Title: Homo sapiens TNFRSF11A – Tumor necrosis factor receptor superfamily member 11A

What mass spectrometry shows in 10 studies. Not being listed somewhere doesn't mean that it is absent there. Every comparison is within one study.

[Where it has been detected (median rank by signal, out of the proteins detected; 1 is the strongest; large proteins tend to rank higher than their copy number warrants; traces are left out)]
urine: no. 860 of 1500 (5 studies, 480 to 1000)
JJN-3 cells: no. 4700 of 8400 (1 study)

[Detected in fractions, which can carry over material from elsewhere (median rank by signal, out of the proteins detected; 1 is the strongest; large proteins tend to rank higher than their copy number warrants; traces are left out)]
colorectal cancer organoids, culture medium: no. 310 of 3700 (1 study)

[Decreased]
SARS-CoV-2 infection (24 h) vs mock [human Calu-3 cells]: 1.7-fold (n=3)
squamous cell carcinoma vs adenocarcinoma [early-stage non-small cell lung cancer tumours]: 1.5-fold (n=32)
large cell carcinoma vs adenocarcinoma [early-stage non-small cell lung cancer tumours]: 1.6-fold (n=22)

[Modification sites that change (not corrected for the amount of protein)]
S463 phosphorylation (Q9Y6Q6): DYRK1A(WT)-SFB overexpression vs parental [human RPE-1 retinal pigment epithelial cells]: 2.6-fold lower (n=4)
S463 phosphorylation (Q9Y6Q6): kinase-dead DYRK1A(K188R)-SFB vs wild-type DYRK1A-SFB overexpression [human RPE-1 retinal pigment epithelial cells]: 3.3-fold higher (n=4)